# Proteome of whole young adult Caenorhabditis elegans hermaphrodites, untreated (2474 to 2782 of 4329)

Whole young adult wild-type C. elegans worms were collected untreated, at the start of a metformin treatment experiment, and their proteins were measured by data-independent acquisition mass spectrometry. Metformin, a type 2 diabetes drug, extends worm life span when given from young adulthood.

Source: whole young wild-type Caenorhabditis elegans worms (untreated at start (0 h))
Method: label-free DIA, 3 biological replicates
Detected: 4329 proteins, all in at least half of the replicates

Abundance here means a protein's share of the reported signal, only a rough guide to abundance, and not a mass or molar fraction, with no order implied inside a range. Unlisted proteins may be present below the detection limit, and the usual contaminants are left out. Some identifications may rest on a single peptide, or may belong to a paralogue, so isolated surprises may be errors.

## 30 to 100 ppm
acp-1 (Putative acid phosphatase 1); air-1 (Aurora kinase); alg-2 (Protein argonaute-1); atgp-2 (Glycosyl hydrolase family 13 catalytic domain-containing protein); B0001.4 (Probable uridine-cytidine kinase); C15F1.1; C47B2.2 (Phosphoribosyltransferase domain-containing protein); C49C8.5 (Fibrinogen C-terminal domain-containing protein); C50F4.16 (Uridine diphosphate glucose pyrophosphatase NUDT14); C50F4.6 (Cold-shock protein); C53D5.5 (Gamma-glutamyltranspeptidase 1); cdc-5l (Cell division cycle 5-like protein); CELE_D1005.2 (UTP--glucose-1-phosphate uridylyltransferase); CELE_D1086.11 (DUF19 domain-containing protein); CELE_F22F4.5 (DUF4265 domain-containing protein); CELE_F25G6.9 (Signal recognition particle 14 kDa protein); CELE_F32D8.5 (Transmembrane protein 70 homolog, mitochondrial); CELE_F37C4.6 (Pyridine nucleotide-disulfide oxidoreductase domain-containing protein 2); CELE_F40F8.11 (NADAR domain-containing protein); CELE_F42A10.6 (MD-2-related lipid-recognition domain-containing protein); CELE_F53F4.11 (Ribosomal L1 domain-containing protein); CELE_F54C9.3 (Ovule protein); CELE_F55B11.4 (UPAR/Ly6 domain-containing protein); CELE_M01F1.4 (Transmembrane protein 245); CELE_R10F2.6 (Tyrosine-protein phosphatase domain-containing protein); CELE_R119.3 (DeHydrogenases, Short chain); CELE_T01B7.5 (Sas10 C-terminal domain-containing protein); CELE_T01D3.6 (IgGFc-binding protein-like); CELE_T06E6.1 (WD repeat-containing protein 74).
CELE_T23G11.7 (Vacuolar protein sorting-associated protein VTA1 homolog); CELE_T23H2.3 (Transcription termination factor 2); CELE_T24G10.2 (DM2 domain-containing protein); CELE_T28A11.2 (T20D4.11-like domain-containing protein); CELE_Y116A8C.27 (ATP synthase mitochondrial F1 complex assembly factor 2); CELE_Y39B6A.42 (Uncharacterized protein); CELE_Y45F10D.7 (WD_REPEATS_REGION domain-containing protein); CELE_Y65A5A.2 (Glycoprotein); CELE_Y87G2A.13 (Lysosomal cobalamin transporter); CELE_ZC412.4; CELE_ZK228.3 (YitH/HolE acetyltransferase (GNAT) domain-containing protein); clec-83 (C-type lectin domain-containing protein); clpp-1 (ATP-dependent Clp protease proteolytic subunit 1, mitochondrial); col-118 (Nematode cuticle collagen N-terminal domain-containing protein); col-138 (Nematode cuticle collagen N-terminal domain-containing protein); cps-6 (Endonuclease G, mitochondrial); cpx-1 (Putative complexin-1); crn-1 (Flap endonuclease 1); crn-2 (Deoxyribonuclease TATDN1); cwc-15 (Spliceosome-associated protein CWC15 homolog); dbr-1 (Lariat debranching enzyme); dcn-1 (Defective in cullin neddylation protein 1); dnc-1 (Dynactin subunit 1); dod-23 (Downstream Of DAF-16 (Regulated by DAF-16)); eas-1 (Probable Golgi transport protein 1); egc-2 (CCHC-type domain-containing protein); eif-2bepsilon (Translation initiation factor eIF2B subunit epsilon); ent-1 (Equilibrative nucleoside transporter 1); enu-3.6 (ENhancer of Uncoordination).
ero-1 (Endoplasmic reticulum oxidoreductin-1); F09E5.8 (Pyridoxal phosphate homeostasis protein); F12F6.7 (Probable DNA polymerase delta small subunit); F14E5.2 (Golgi apparatus protein 1 homolog); F44B9.8 (Probable replication factor C subunit 5); gbh-1 (Probable gamma-butyrobetaine dioxygenase); grd-13 (GRounDhog (Hedgehog-like family)); gst-20 (glutathione transferase); haf-3 (ABC transmembrane type-1 domain-containing protein); him-3 (HORMA domain-containing protein); hipr-1 (Huntington interacting protein related 1); hmt-1 (Heavy metal tolerance factor 1); icmt-1 (Protein-S-isoprenylcysteine O-methyltransferase); ify-1 (Securin-like protein); inx-5 (Innexin-5); jhdm-1 (JmjC domain-containing histone demethylation protein 1); klo-1 (Glycoside hydrolase family 1 protein); lgmn-1 (legumain); lig-1 (DNA ligase 1); mans-1 (alpha-1,2-Mannosidase); mec-7 (Tubulin beta-1 chain); mrpl-38 (Large ribosomal subunit protein mL38); mrpl-41 (Large ribosomal subunit protein mL41); mrps-17 (Small ribosomal subunit protein uS17m); nab-1 (Neurabin-1); ngp-1 (Nucleolar GTP-binding protein 2); npp-8 (Nucleoporin_N domain-containing protein); ntl-2 (NOT2/NOT3/NOT5 C-terminal domain-containing protein); ntl-9 (CCR4-NOT transcription complex subunit 9).
pcp-3 (Peptidase S28); pept-2 (Peptide transporter family 2); plrg-1 (Pleiotropic regulator 1); prmt-6 (Methyltransferase domain-containing protein); prp-9 (Matrin-type domain-containing protein); ptr-23 (SSD domain-containing protein); pud-4 (Up-regulated in Daf-2 domain-containing protein); rbm-39 (RRM domain-containing protein); rde-12 (DEAD-box ATP-dependent RNA helicase rde-12); rde-4 (DRBM domain-containing protein); repo-1 (Splicing factor 3A subunit 2); rfc-3 (Replication factor C subunit 3); rfc-4 (Replication factor C subunit 4); rfp-1 (E3 ubiquitin-protein ligase bre-1); rnf-126 (RING-type E3 ubiquitin transferase); rnp-8 (RRM domain-containing protein); scav-3 (Sensory neuron membrane protein 2); sec-31 (WD_REPEATS_REGION domain-containing protein); shc-2 (SH2 domain-containing protein); spex-3 (Toxin); stdh-1 (Putative steroid dehydrogenase 1); syp-2 (Biogenesis of lysosome-related organelles complex 1 subunit 1); tbg-1 (Tubulin gamma chain); tep-1 (TEP1-F); tpst-1 (Protein-tyrosine sulfotransferase A); trd-1 (Tetratricopeptide repeat-containing protein trd-1); uaf-2 (Splicing factor U2AF 35 kDa subunit); ubh-3 (Ubiquitin carboxyl-terminal hydrolase); ubxn-6 (UBX domain-containing protein 6).
ufd-2 (Ubiquitin conjugation factor E4 ufd-2); unc-94 (Tropomodulin); uso-1 (Uso1_p115_head domain-containing protein); valv-1 (Cysteine-rich protein 1); vem-1 (Protein vem-1); wip-1 (WH2 domain-containing protein); Y45G12B.3 (L-2-hydroxyglutarate dehydrogenase, mitochondrial); yap-1 (Yes-associated protein homolog 1); ZK1073.1 (Uncharacterized protein ZK1073.1); ZK353.9 (PITH domain-containing protein ZK353.9).

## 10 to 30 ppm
aak-2 (5'-AMP-activated protein kinase catalytic subunit alpha-2); acbp-5 (Acyl-CoA-binding domain-containing protein 6); algn-2 (Alpha-1,3/1,6-mannosyltransferase ALG2); allo-1 (Allophagy receptor allo-1); asns-2 (Asparagine synthetase [glutamine-hydrolyzing]); bre-1 (GDP-mannose 4,6 dehydratase 1); bub-1 (Mitotic checkpoint serine/threonine-protein kinase bub-1); bud-31 (Protein BUD31 homolog); C01A2.4 (Charged multivesicular body protein 2b).
C08F8.3 (Uncharacterized protein); C14B1.2 (Conserved plasma membrane protein); C16A3.6 (Protein MAK16 homolog); C17G10.1 (uS12 prolyl 3-hydroxylase); C18E9.5 (Conserved domain protein); C25H3.7 (GST_C_6 domain-containing protein); C27B7.9 (INSulin related); C30H6.8 (protein-disulfide reductase); C31H5.6 (BAAT/acyl-CoA thioester hydrolase protein).
C35A5.3 (Major facilitator superfamily (MFS) profile domain-containing protein); C44B7.7 (gamma-glutamylcyclotransferase); C44E4.5 (NudC domain-containing protein 1); C47B2.9 (RNA-binding S4 domain-containing protein); cas-2 (C-CAP/cofactor C-like domain-containing protein); cdl-1 (Histone RNA hairpin-binding protein); ced-2 (Cell death abnormality protein 2); CELE_F01G4.4 (CNH domain-containing protein); CELE_F07A11.4 (ubiquitinyl hydrolase 1).
CELE_F07E5.5 (CCHC-type domain-containing protein); CELE_F07F6.8 (Apolipoprotein L3-like); CELE_F10E7.6 (Uncharacterized protein); CELE_F13H8.3 (Inosine/uridine-preferring nucleoside hydrolase domain-containing protein); CELE_F28H1.4 (MARVEL domain-containing protein); CELE_F31D4.2 (Sugar phosphate phosphatase); CELE_F40F8.5 (Secreted protein); CELE_F41E6.12 (DUF19 domain-containing protein); CELE_F43C9.2 (EF-hand domain-containing protein).
CELE_F54A3.2 (TOG domain-containing protein); CELE_F55A12.5 (Telomere_reg-2 domain-containing protein); CELE_F56D3.1 (Apple domain-containing protein); CELE_F57H12.6 (DUF148 domain-containing protein); CELE_H01G02.1 (Apple domain-containing protein); CELE_K02B12.7 (ADP-ribosylation factor GTPase-activating protein 1); CELE_K05C4.5 (WD_REPEATS_REGION domain-containing protein); CELE_K08D8.6 (CUB-like domain-containing protein); CELE_M05D6.2 (T-complex protein 11-like protein 1).
CELE_R04B5.5 (Sorbitol dehydrogenase); CELE_R09F10.1 (Papain family cysteine protease); CELE_T04A11.2 (Phenazine biosynthesis-like domain-containing protein); CELE_T06D8.9 (Store-operated calcium entry-associated regulatory factor); CELE_T19D12.1 (VWFA domain-containing protein); CELE_T20F10.2 (Si:ch211-1a19.3); CELE_T22B7.7 (HotDog ACOT-type domain-containing protein); CELE_T25G3.3 (60S ribosomal export protein NMD3); CELE_Y106G6D.8 (Activin_recp domain-containing protein).
CELE_Y111B2A.12 (WD_REPEATS_REGION domain-containing protein); CELE_Y38E10A.24 (Complex I-B12); CELE_Y39B6A.1 (Histidine-rich glycoprotein-like); CELE_Y53C12B.1 (U3 small nucleolar RNA-associated protein 13 C-terminal domain-containing protein); CELE_Y57E12AL.6 (Uncharacterized protein); CELE_Y62E10A.13 (Phosphoserine phosphatase); CELE_Y71H2AM.1 (N(6)-L-threonylcarbamoyladenine synthase); CELE_Y71H2B.4 (Lipoprotein); CELE_Y75B8A.19 (RING-type E3 ubiquitin transferase).
CELE_ZK105.1 (T20D4.11-like domain-containing protein); CELE_ZK228.4 (N-acetyltransferase domain-containing protein); CELE_ZK899.2 (Acyltransferase 3 domain-containing protein); cest-4 (Carboxylesterase type B domain-containing protein); ckb-4 (Choline/ethanolamine kinase); clec-65 (C-type lectin domain-containing protein); col-107 (Nematode cuticle collagen N-terminal domain-containing protein); col-90 (Putative cuticle collagen 90); cpg-4 (Chondroitin proteoglycan 4).
cpt-1 (carnitine O-palmitoyltransferase); csnk-1 (Casein kinase I gamma); cul-3 (Cullin-3); cyn-12 (Peptidyl-prolyl cis-trans isomerase); cysl-4 (Cysteine synthase); dap-3 (Small ribosomal subunit protein mS29); dcs-1 (m7GpppX diphosphatase); dhcr-24 (Delta(24)-sterol reductase homolog dhcr-24); dhs-22 (DeHydrogenases, Short chain).
dli-1 (Dynein light intermediate chain); dnj-16 (J domain-containing protein); dnj-9 (J domain-containing protein); dph-5 (diphthine methyl ester synthase); dpy-23 (AP-2 complex subunit mu); dtmk-1 (Thymidylate kinase); eif-2bdelta (Translation initiation factor eIF2B subunit delta); emb-27 (Cell division cycle protein 16 homolog); emb-5 (Suppressor of Ty 6 homolog).
eppl-1 (Ethanolamine-phosphate phospho-lyase homolog 1); erl-1 (Erlin); exl-1 (Chloride intracellular channel exl-1); exos-7 (Ribosomal RNA-processing protein 42); F09G8.7 (Uncharacterized protein F09G8.7); F45G2.10 (MIP18 family protein F45G2.10); F59B2.3 (N-acetylglucosamine-6-phosphate deacetylase); faah-1 (Fatty acid amide hydrolase 1); fahd-1 (Oxaloacetate tautomerase fahd-1, mitochondrial).
fard-1 (Fatty acyl-CoA reductase); faxc-2 (Failed axon connections homolog); gad-3 (Probable aldehyde oxidase gad-3); gck-3 (Germinal center kinase 3); gldi-1 (NLE domain-containing protein); gly-4 (Polypeptide N-acetylgalactosaminyltransferase 4); gly-5 (Polypeptide N-acetylgalactosaminyltransferase 5); gly-7 (Probable N-acetylgalactosaminyltransferase 7); gob-1 (Trehalose-phosphatase).
grl-7 (Ground-like domain-containing protein); hmgs-1 (Hydroxymethylglutaryl-CoA synthase); hrg-14 (MFS domain-containing protein); ifd-1 (Intermediate filament protein ifd-1); ife-4 (Eukaryotic translation initiation factor 4E-4); ints-11 (Integrator complex subunit 11); inx-15 (Innexin); isw-1 (Chromatin-remodeling complex ATPase chain isw-1); lact-9 (Beta-lactamase-related domain-containing protein).
let-716 (rRNA biogenesis protein RRP5); let-858 (Pre-mRNA-splicing factor CWC22 homolog); lin-5 (Spindle apparatus protein lin-5); lpd-7 (Pescadillo homolog); lrp-1 (Low-density lipoprotein receptor-related protein); lsm-1 (U6 snRNA-associated Sm-like protein LSm1); mac-1 (Protein mac-1); max-2 (Serine/threonine-protein kinase max-2); mct-2 (MFS domain-containing protein).
mex-3 (K Homology domain-containing protein); mfap-1 (Microfibrillar-associated protein 1); mig-22 (Chondroitin sulfate synthase mig-22); mrpl-16 (Large ribosomal subunit protein uL16m); mrpl-28 (Large ribosomal subunit protein bL28m); mrps-18a (28S ribosomal protein S18a, mitochondrial); mrps-5 (Small ribosomal subunit protein uS5m); natc-2 (N-terminal methionine N(alpha)-acetyltransferase NatC); ncl-1 (B-box type zinc finger protein ncl-1).
ndx-4 (Bis(5'-nucleosyl)-tetraphosphatase [asymmetrical]); nhr-49 (Nuclear hormone receptor family member nhr-49); nifk-1 (RRM domain-containing protein); npp-6 (NUP160 middle TPR domain-containing protein); nse-4 (Non-structural maintenance of chromosomes element 4); pars-2 (Probable proline--tRNA ligase, mitochondrial); pgp-2 (ABC-type xenobiotic transporter); pkc-2 (Protein kinase C-like 2); png-1 (Peptide-N(4)-(N-acetyl-beta-glucosaminyl)asparagine amidase).
pno-1 (RNA-binding protein pno-1); poml-3 (SMP-30/Gluconolactonase/LRE-like region domain-containing protein); ppk-2 (1-phosphatidylinositol-5-phosphate 4-kinase); pqn-24 (Prion-like-(Q/N-rich)-domain-bearing protein); pqn-39 (PCI domain-containing protein); prmt-7 (Protein arginine N-methyltransferase 7); prp-6 (Pre-mRNA-processing factor 6); rbm-22 (Pre-mRNA-splicing factor RBM22); rcs-1 (RING-type domain-containing protein).
retr-1 (Retrotransposon-like protein 1); rme-8 (Endocytosis protein RME-8); rskn-2 (Putative ribosomal protein S6 kinase alpha-2); sek-1 (Dual specificity mitogen-activated protein kinase kinase sek-1); sel-13 (Zinc finger protein 830); smg-2 (Regulator of nonsense transcripts 1); snt-1 (Synaptotagmin-1); sph-1 (MARVEL domain-containing protein); sptl-2 (Serine palmitoyltransferase 2).
T19C3.3 (Uncharacterized protein T19C3.3); tag-96 (Galactokinase); tcab-1 (WD_REPEATS_REGION domain-containing protein); trmt-6 (tRNA (adenine(58)-N(1))-methyltransferase non-catalytic subunit TRM6); trr-1 (Transcription-associated protein 1); ttr-25 (TransThyretin-Related family domain); tufm-2 (protein-synthesizing GTPase); uda-1 (Nucleoside-diphosphatase uda-1); ugt-26 (UDP-glucuronosyltransferase).
ugt-47 (Putative UDP-glucuronosyltransferase ugt-47); unc-11 (Phosphatidylinositol-binding clathrin assembly protein unc-11); unc-23 (BAG domain-containing protein); unc-33 (Protein unc-33); unc-43 (Calcium/calmodulin-dependent protein kinase type II); unc-61 (Septin); usip-1 (U6 snRNA-specific terminal uridylyltransferase); ver-3 (Tyrosine-protein kinase receptor ver-3); vps-25 (Vacuolar protein-sorting-associated protein 25).
Y48B6A.1 (Ribosome biogenesis protein BOP1 homolog); ZC262.2 (Uncharacterized protein ZC262.2); zyg-12 (Zygote defective protein 12).